Title: Drosophila melanogaster LD06737p1 (CG13886)

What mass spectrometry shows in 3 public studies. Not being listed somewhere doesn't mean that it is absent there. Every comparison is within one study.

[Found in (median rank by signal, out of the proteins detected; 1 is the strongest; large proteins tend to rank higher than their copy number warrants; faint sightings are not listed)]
S2R+ cells | #2200 of 4200 (1 study)
testis | #3300 of 5700 (1 study)

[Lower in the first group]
additional heterozygous Xrp1 M2-73 mutation vs RpS3 heterozygous mutant alone — wing imaginal discs of third-instar larvae of Drosophila melanogaster — 1.5-fold (n=3)